Macaca fascicularis Serine/threonine-protein phosphatase (Q4R5N5)

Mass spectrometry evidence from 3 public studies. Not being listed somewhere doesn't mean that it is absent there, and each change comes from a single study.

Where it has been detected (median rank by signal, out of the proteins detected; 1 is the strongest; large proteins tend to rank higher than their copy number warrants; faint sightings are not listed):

cerebral cortex | rank 300 of 5300 (1 study)
spinal cord | rank 400 of 5200 (1 study)
sperm | rank 380 of 1500 (1 study)
liver | rank 1100 of 4300 (1 study)